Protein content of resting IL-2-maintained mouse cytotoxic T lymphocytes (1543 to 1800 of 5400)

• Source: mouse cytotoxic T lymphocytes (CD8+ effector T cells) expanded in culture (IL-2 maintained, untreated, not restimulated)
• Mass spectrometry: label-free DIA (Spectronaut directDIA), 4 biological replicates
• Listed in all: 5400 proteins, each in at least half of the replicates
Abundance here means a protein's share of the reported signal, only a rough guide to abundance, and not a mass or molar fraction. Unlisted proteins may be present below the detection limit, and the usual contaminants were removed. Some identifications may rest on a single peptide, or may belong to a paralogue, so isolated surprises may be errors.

Signal recognition particle receptor subunit alpha (Srpra): 56 ppm; Cyclin-G-associated kinase (Gak): 56 ppm; Phostensin (Ppp1r18): 56 ppm; RNA-binding protein 10 (Rbm10): 56 ppm; Pumilio homolog 3 (Pum3): 56 ppm; H/ACA ribonucleoprotein complex subunit 1 (Gar1): 56 ppm; Uncharacterized protein C11orf98 homolog (Q9D937): 56 ppm; Crk-like protein (Crkl): 56 ppm; Midasin (Mdn1): 56 ppm; cAMP-regulated phosphoprotein 19 (Arpp19): 56 ppm; Sorting nexin-1 (Snx1): 56 ppm; Signal peptidase complex subunit 3 (Spcs3): 56 ppm; H/ACA ribonucleoprotein complex subunit 2 (Nhp2): 56 ppm; CCAAT/enhancer-binding protein zeta (Cebpz): 55 ppm; Mitochondrial inner membrane m-AAA protease component AFG3L2 (Afg3l2): 55 ppm; Survival of motor neuron-related-splicing factor 30 (Smndc1): 55 ppm; Oligosaccharyltransferase complex subunit OSTC (Ostc): 55 ppm; Kinesin-like protein KIF22 (Kif22): 55 ppm; Mitochondrial import inner membrane translocase subunit TIM44 (Timm44): 55 ppm.
Protein phosphatase 1 regulatory subunit 12A (Ppp1r12a): 55 ppm; Borealin (Cdca8): 55 ppm; U2 small nuclear ribonucleoprotein B'' (Snrpb2): 55 ppm; Cytochrome c oxidase assembly factor 7 (Coa7): 55 ppm; MICOS complex subunit MIC13 (Micos13): 55 ppm; Splicing factor 3B subunit 6 (Sf3b6): 55 ppm; Protein MEMO1 (Memo1): 55 ppm; Sorting nexin-3 (Snx3): 55 ppm; ATP-dependent RNA helicase DHX29 (Dhx29): 55 ppm; DEAD (Asp-Glu-Ala-Asp) box polypeptide 23 (Ddx23): 55 ppm; Importin subunit alpha-3 (Kpna4): 55 ppm; Catechol O-methyltransferase (Comt): 55 ppm; Replication factor C subunit 1 (Rfc1): 55 ppm; GPI-anchor transamidase component PIGS (Pigs): 55 ppm; Calcium/calmodulin-dependent protein kinase type IV (Camk4): 55 ppm; Cytochrome b-c1 complex subunit Rieske, mitochondrial (Uqcrfs1): 55 ppm; Unconventional myosin-If (Myo1f): 55 ppm; RNA-binding protein 28 (Rbm28): 55 ppm; Protein phosphatase methylesterase 1 (Ppme1): 55 ppm.
E3 ubiquitin-protein ligase CBL (Cbl): 55 ppm; 2-amino-3-ketobutyrate coenzyme A ligase, mitochondrial (Gcat): 55 ppm; Protein O-GlcNAcase (Oga): 54 ppm; Elongator complex protein 3 (Elp3): 54 ppm; Phosphatidylinositol-binding clathrin assembly protein (Picalm): 54 ppm; Alpha-mannosidase 2 (Man2a1): 54 ppm; Guanine nucleotide-binding protein subunit alpha-13 (Gna13): 54 ppm; EH domain-containing protein 4 (Ehd4): 54 ppm; Protein S100-A11 (S100a11): 54 ppm; Ras-related protein Rap-1A (Rap1a): 54 ppm; CTD small phosphatase-like protein 2 (Ctdspl2): 54 ppm; CAP-Gly domain-containing linker protein 1 (Clip1): 54 ppm; Ferritin light chain 1 (Ftl1): 54 ppm; AMP deaminase 2 (Ampd2): 54 ppm; Small glutamine-rich tetratricopeptide repeat-containing protein alpha (Sgta): 53 ppm; RNA polymerase-associated protein CTR9 homolog (Ctr9): 53 ppm; U3 small nucleolar RNA-associated protein 18 homolog (Utp18): 53 ppm; Dolichyl-diphosphooligosaccharide--protein glycosyltransferase subunit STT3B (Stt3b): 53 ppm; Ribosome quality control complex subunit NEMF (Nemf): 53 ppm.
Density-regulated protein (Denr): 53 ppm; p21-activated protein kinase-interacting protein 1 (Pak1ip1): 53 ppm; Tubulin-specific chaperone E (Tbce): 53 ppm; 2',3'-cyclic-nucleotide 3'-phosphodiesterase (Cnp): 53 ppm; Inosine triphosphate pyrophosphatase (Itpa): 53 ppm; Targeting protein for Xklp2 (Tpx2): 53 ppm; Histone PARylation factor 1 (Hpf1): 53 ppm; Heat shock 70 kDa protein 4L (Hspa4l): 53 ppm; Torsin-1A-interacting protein 1 (Tor1aip1): 53 ppm; Transmembrane 9 superfamily member 2 (Tm9sf2): 53 ppm; Phosphopentomutase (Pgm2): 53 ppm; Putative adenosylhomocysteinase 3 (Ahcyl2): 52 ppm; Luc7-like protein 3 (Luc7l3): 52 ppm; GDP-mannose 4,6 dehydratase (Gmds): 52 ppm; Protein Hook homolog 3 (Hook3): 52 ppm; Signal transducer and transcription activator 6 (Stat6): 52 ppm; Transcriptional repressor CTCF (Ctcf): 52 ppm; WD repeat-containing protein 5 (Wdr5): 52 ppm; DEAH (Asp-Glu-Ala-His) box polypeptide 16 (Dhx16): 52 ppm.
ATPase GET3 (Get3): 52 ppm; FYN-binding protein 1 (Fyb1): 52 ppm; Cyclin-dependent kinase 4 (Cdk4): 52 ppm; Transcriptional repressor p66-beta (Gatad2b): 52 ppm; Abl interactor 1 (Abi1): 52 ppm; Zinc finger Ran-binding domain-containing protein 2 (Zranb2): 52 ppm; X-ray repair cross-complementing protein 5 (Xrcc5): 52 ppm; DNA polymerase delta subunit 2 (Pold2): 52 ppm; T-cell surface glycoprotein CD3 gamma chain (Cd3g): 52 ppm; Integrin beta-7 (Itgb7): 51 ppm; Cysteine and glycine-rich protein 1 (Csrp1): 51 ppm; U3 small nucleolar RNA-associated protein 6 homolog (Utp6): 51 ppm; DnaJ homolog subfamily B member 1 (Dnajb1): 51 ppm; Glutathione peroxidase 1 (Gpx1): 51 ppm; Protein LSM14 homolog A (Lsm14a): 51 ppm; TFG protein (Tfg): 51 ppm; Zinc finger protein ubi-d4 (Dpf2): 51 ppm; Coiled-coil and C2 domain-containing protein 1B (Cc2d1b): 51 ppm; Glutamate-rich WD repeat-containing protein 1 (Grwd1): 51 ppm.
Guanylate-binding protein 6 (Gbp6): 51 ppm; DEAH (Asp-Glu-Ala-His) box polypeptide 38 (Dhx38): 51 ppm; CCA tRNA nucleotidyltransferase 1, mitochondrial (Trnt1): 51 ppm; Aspartyl aminopeptidase (Dnpep): 51 ppm; Jupiter microtubule associated homolog 1 (Jpt1): 51 ppm; DNA helicase B (Helb): 51 ppm; Glucosamine-6-phosphate deaminase 1 (Gnpda1): 51 ppm; BUB3-interacting and GLEBS motif-containing protein ZNF207 (Znf207): 51 ppm; CD44 antigen (Cd44): 51 ppm; MKI67 FHA domain-interacting nucleolar phosphoprotein (Nifk): 51 ppm; Methionine aminopeptidase 1 (Metap1): 50 ppm; Extended synaptotagmin-2 (Esyt2): 50 ppm; Activity-dependent neuroprotector homeobox protein (Adnp): 50 ppm; Sorting nexin-6 (Snx6): 50 ppm; mRNA export factor (Rae1): 50 ppm; Transcriptional regulator protein Pur-beta (Purb): 50 ppm; Sorting and assembly machinery component 50 homolog (Samm50): 50 ppm; Nesprin-3 (Syne3): 50 ppm; Echinoderm microtubule-associated protein-like 2 (Eml2): 50 ppm.
Serine/threonine-protein phosphatase PP1-beta catalytic subunit (Ppp1cb): 50 ppm; Phosphomannomutase 2 (Pmm2): 50 ppm; Transcriptional activator protein Pur-alpha (Pura): 50 ppm; Metastasis-associated protein MTA1 (Mta1): 50 ppm; Cleavage and polyadenylation specificity factor subunit 1 (Cpsf1): 50 ppm; NEDD8-activating enzyme E1 regulatory subunit (Nae1): 50 ppm; Proline-, glutamic acid- and leucine-rich protein 1 (Pelp1): 50 ppm; MOB kinase activator 1B (Mob1b/Mob1a): 50 ppm; U6 snRNA-associated Sm-like protein LSm6 (Lsm6): 50 ppm; Mitochondrial import receptor subunit TOM70 (Tomm70): 50 ppm; Transcriptional regulator ATRX (Atrx): 50 ppm; Protein FAM114A2 (Fam114a2): 50 ppm; BRO1 domain-containing protein BROX (Brox): 50 ppm; Pyruvate kinase PKLR (Pklr): 49 ppm; Nuclear autoantigen Sp-100 (Sp100): 49 ppm; Zinc finger CCCH domain-containing protein 18 (Zc3h18): 49 ppm; Rab11 family-interacting protein 1 (Rab11fip1): 49 ppm; 7-methylguanosine phosphate-specific 5'-nucleotidase (Nt5c3b): 49 ppm; Pseudouridylate synthase 7 homolog (Pus7): 49 ppm.
Amyloid beta A4 precursor protein-binding family B member 1-interacting protein (Apbb1ip): 49 ppm; Dipeptidyl peptidase 4 (Dpp4): 49 ppm; Phosducin-like protein 3 (Pdcl3): 49 ppm; GDP-L-fucose synthase (Gfus): 49 ppm; EH domain-containing protein 3 (Ehd3): 49 ppm; Cytochrome c oxidase subunit 5A, mitochondrial (Cox5a): 49 ppm; Tyrosine-protein phosphatase non-receptor type 2 (Ptpn2): 49 ppm; Stearoyl-CoA desaturase 2 (Scd2): 49 ppm; Protein FRG1 (Frg1): 49 ppm; Nuclear pore complex protein Nup153 (Nup153): 49 ppm; Transmembrane protein 43 (Tmem43): 49 ppm; Ribosomal protein eL22-like 1 (Rpl22l1): 49 ppm; Splicing factor 3A subunit 2 (Sf3a2): 49 ppm; Ras-related protein Rab-3D (Rab3d): 49 ppm; Probable rRNA-processing protein EBP2 (Ebna1bp2): 49 ppm; Protein PML (Pml): 49 ppm; Ubiquitin carboxyl-terminal hydrolase 47 (Usp47): 49 ppm; Mitochondrial-processing peptidase subunit alpha (Pmpca): 49 ppm; Superoxide dismutase [Mn], mitochondrial (Sod2): 49 ppm.
Cullin-4B (Cul4b): 49 ppm; PHD finger-like domain-containing protein 5A (Phf5a): 49 ppm; UDP-glucose 4-epimerase (Gale): 49 ppm; Atlastin-3 (Atl3): 48 ppm; Guanylate kinase (Guk1): 48 ppm; SWI/SNF-related matrix-associated actin-dependent regulator of chromatin subfamily E member 1 (Smarce1): 48 ppm; Nucleoporin SEH1 (Seh1l): 48 ppm; Microtubule-associated protein 1S (Map1s): 48 ppm; DNA-directed RNA polymerases I, II, and III subunit RPABC3 (Polr2h): 48 ppm; Histone deacetylase 2 (Hdac2): 48 ppm; General transcription factor IIF subunit 1 (Gtf2f1): 48 ppm; Mitochondrial fission 1 protein (Fis1): 48 ppm; Adapter Sh3bgrl (Sh3bgrl): 48 ppm; Endoplasmic reticulum transmembrane helix translocase (Atp13a1): 48 ppm; Proteasome assembly chaperone 1 (Psmg1): 48 ppm; Protein Red (Ik): 48 ppm; Phosphoribosyl pyrophosphate synthase-associated protein 2 (Prpsap2): 48 ppm; Peptidyl-prolyl cis-trans isomerase E (Ppie): 48 ppm; 45 kDa calcium-binding protein (Sdf4): 48 ppm.
U6 snRNA-associated Sm-like protein LSm5 (Lsm5): 48 ppm; Alpha-taxilin (Txlna): 48 ppm; Interferon-induced 35 kDa protein homolog (Ifi35): 48 ppm; 26S proteasome non-ATPase regulatory subunit 9 (Psmd9): 48 ppm; Guanylate-binding protein 3 (Gbp3): 48 ppm; Sepiapterin reductase (Spr): 48 ppm; Superkiller complex protein 3 (Skic3): 47 ppm; Serine/threonine-protein phosphatase 4 catalytic subunit (Ppp4c): 47 ppm; DNA-directed RNA polymerases I, II, and III subunit RPABC1 (Polr2e): 47 ppm; HEAT repeat-containing protein 3 (Heatr3): 47 ppm; CTP synthase 2 (Ctps2): 47 ppm; Exosome complex component RRP45 (Exosc9): 47 ppm; Thymidylate synthase (Tyms): 47 ppm; Nuclear ubiquitous casein and cyclin-dependent kinase substrate 1 (Nucks1): 47 ppm; Nucleoporin Nup37 (Nup37): 47 ppm; Centromere/kinetochore protein zw10 homolog (Zw10): 47 ppm; CDP-diacylglycerol--inositol 3-phosphatidyltransferase (Cdipt): 47 ppm; MMS19 nucleotide excision repair protein homolog (Mms19): 47 ppm; Eukaryotic translation initiation factor 2D (Eif2d): 47 ppm.
DNA polymerase alpha subunit B (Pola2): 47 ppm; Bifunctional polynucleotide phosphatase/kinase (Pnkp): 47 ppm; La-related protein 4 (Larp4): 47 ppm; Poly(A)-specific ribonuclease PARN (Parn): 47 ppm; Glycogen phosphorylase, muscle form (Pygm): 47 ppm; Periodic tryptophan protein 2 homolog (Pwp2): 47 ppm; Porphobilinogen deaminase (Hmbs): 47 ppm; Ras-related protein Rab-6A (Rab6a): 47 ppm; WD repeat-containing protein 46 (Wdr46): 46 ppm; DNA-directed RNA polymerase II subunit RPB3 (Polr2c): 46 ppm; Intersectin-2 (Itsn2): 46 ppm; Zinc finger CCCH domain-containing protein 11A (Zc3h11a): 46 ppm; CKLF-like MARVEL transmembrane domain-containing protein 7 (Cmtm7): 46 ppm; Solute carrier family 2, facilitated glucose transporter member 1 (Slc2a1): 46 ppm; GTPase IMAP family member 5 (Gimap5): 46 ppm; Vesicle-associated membrane protein-associated protein B (Vapb): 46 ppm; RNA-binding protein 15 (Rbm15): 46 ppm; Electrogenic aspartate/glutamate antiporter SLC25A13, mitochondrial (Slc25a13): 46 ppm; Elongation factor Ts, mitochondrial (Tsfm): 46 ppm.
Exosome complex component RRP40 (Exosc3): 46 ppm; N-alpha-acetyltransferase 25, NatB auxiliary subunit (Naa25): 46 ppm; RNA helicase aquarius (Aqr): 46 ppm; Cap-specific mRNA (nucleoside-2'-O-)-methyltransferase 1 (Cmtr1): 46 ppm; Vacuolar protein sorting-associated protein 26B (Vps26b): 45 ppm; Tubulin gamma-1 chain (Tubg1): 45 ppm; Cathepsin Z (Ctsz): 45 ppm; Protein RER1 (Rer1): 45 ppm; N-myc-interactor (Nmi): 45 ppm; Pseudouridylate synthase 1 homolog (Pus1): 45 ppm; Zinc finger RNA-binding protein (Zfr): 45 ppm; Protein-glutamine gamma-glutamyltransferase 2 (Tgm2): 45 ppm; F-box-like/WD repeat-containing protein TBL1XR1 (Tbl1xr1): 45 ppm; SWI/SNF-related matrix-associated actin-dependent regulator of chromatin subfamily B member 1 (Smarcb1): 45 ppm; Stromal membrane-associated protein 2 (Smap2): 45 ppm; Integrin alpha-V (Itgav): 45 ppm; Nuclear valosin-containing protein-like (Nvl): 45 ppm; CDGSH iron-sulfur domain-containing protein 1 (Cisd1): 45 ppm; Nuclear protein localization protein 4 homolog (Nploc4): 45 ppm.
Ubiquitin-associated protein 2 (Ubap2): 45 ppm; Nuclear inhibitor of protein phosphatase 1 (Ppp1r8): 45 ppm; RNA 3'-terminal phosphate cyclase (RtcA): 45 ppm; Chromosome-associated kinesin KIF4 (Kif4): 45 ppm; Large ribosomal subunit protein mL65 (Mrps30): 45 ppm; MICOS complex subunit Mic19 (Chchd3): 45 ppm; Mitogen-activated protein kinase kinase kinase kinase 1 (Map4k1): 45 ppm; Inner centromere protein (Incenp): 45 ppm; Receptor expression-enhancing protein 5 (Reep5): 45 ppm; LIM domain-containing protein 2 (Limd2): 45 ppm; Myotrophin (Mtpn): 45 ppm; Deoxynucleotidyltransferase terminal-interacting protein 2 (Dnttip2): 45 ppm; Serine/threonine-protein phosphatase 2A 65 kDa regulatory subunit A beta isoform (Ppp2r1b): 45 ppm; COP9 signalosome complex subunit 5 (Cops5): 44 ppm; Receptor-interacting serine/threonine-protein kinase 1 (Ripk1): 44 ppm; GMP reductase 2 (Gmpr2): 44 ppm; ADP-ribosylation factor-like protein 1 (Arl1): 44 ppm; WD repeat-containing protein 74 (Wdr74): 44 ppm; Alpha-endosulfine (Ensa): 44 ppm.
General transcription factor IIF subunit 2 (Gtf2f2): 44 ppm; Membrane-associated progesterone receptor component 1 (Pgrmc1): 44 ppm; Dipeptidyl peptidase 1 (Ctsc): 44 ppm; 3-beta-hydroxysteroid-Delta(8),Delta(7)-isomerase (Ebp): 44 ppm; Cystatin-B (Cstb): 44 ppm; WD repeat-containing protein 75 (Wdr75): 44 ppm; Transmembrane protein 94 (Tmem94): 44 ppm; Echinoderm microtubule-associated protein-like 4 (Eml4): 44 ppm; Translin-associated protein X (Tsnax): 44 ppm; BMS1 homolog, ribosome assembly protein (Yeast) (Bms1): 44 ppm; Spermine synthase (Sms): 43 ppm.